# dlat-1, Dihydrolipoyllysine-residue acetyltransferase component of pyruvate dehydrogenase complex, mitochondrial in Caenorhabditis elegans

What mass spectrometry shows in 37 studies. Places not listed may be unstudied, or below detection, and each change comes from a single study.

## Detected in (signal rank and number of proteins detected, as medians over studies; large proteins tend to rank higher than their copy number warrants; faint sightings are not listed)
  dauer larva | no. 84 of 3100 (1 study)
  larva | no. 150 of 3300 (1 study)
  whole worm | no. 120 of 1400 (1 study)
  gravid adult | no. 220 of 3400 (1 study)
  L4 larva | no. 260 of 3800 (2 studies, 240 to 280)
  whole body | no. 320 of 4700 (11 studies, middle half 220 to 360)
  whole animal | no. 340 of 4700 (4 studies, 210 to 450)
  whole organism | no. 300 of 3800 (7 studies, 150 to 570)
  gonad | no. 250 of 2500 (1 study)
  intestine | no. 240 of 2100 (1 study)
  young adult | no. 370 of 3000 (4 studies, 270 to 560)
  adult worm | no. 330 of 2100 (1 study)
  whole body (Caenorhabditis elegans with Salmonella enterica) | no. 140 of 320 (1 study)
  germline | no. 240 of 720 (1 study)
  embryo | no. 630 of 1900 (1 study)

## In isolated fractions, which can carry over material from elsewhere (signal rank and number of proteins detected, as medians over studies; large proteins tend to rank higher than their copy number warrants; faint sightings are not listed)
  whole-animal lysate, soluble fraction | no. 200 of 4000 (1 study)
  L4 larva, mitochondria | no. 260 of 5900 (1 study)
  whole animal, insoluble fraction | no. 260 of 3900 (1 study)
  whole animal, polysomes | no. 270 of 2900 (1 study)
  larva, soluble fraction | no. 200 of 790 (1 study)
  whole-animal lysate, insoluble fraction | no. 410 of 2700 (1 study)

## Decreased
  insoluble fraction of lysate from non-synchronized hsp-17 deletion Caenorhabditis elegans heated at 37 °C | added Hsp16.2 vs no added chaperone | 1.6× (n=4)
  insoluble fraction of lysate from non-synchronized hsp-17 deletion Caenorhabditis elegans heated at 37 °C | added Sip1 vs no added chaperone | 1.9× (n=4)

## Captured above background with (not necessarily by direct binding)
  immunoprecipitates from wild-type Caenorhabditis elegans at day 5 of adulthood | anti-Lys48-linked polyubiquitin IP vs anti-FLAG control IP | 4.1× (n=3)
  mixed-stage Caenorhabditis elegans whole-animal lysates, GS-tag affinity purifications | GS::RPM-1 (wild-type or ligase-dead) pull-down vs GS::GFP pull-down | 3.5× (n=6)

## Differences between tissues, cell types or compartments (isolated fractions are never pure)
  Caenorhabditis elegans | gonad vs intestine, tissue pooled from five worms | 2× lower (n=4)